**Gallus gallus FAD synthase (FLAD1)**

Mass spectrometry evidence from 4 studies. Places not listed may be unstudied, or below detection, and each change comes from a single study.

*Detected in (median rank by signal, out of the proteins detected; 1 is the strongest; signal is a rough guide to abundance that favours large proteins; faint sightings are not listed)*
- DT40 cells	#1700 of 5100 (2 studies, 1600 to 1800)
- liver	#2900 of 5300 (1 study)
- midbrain	#3700 of 5800 (1 study)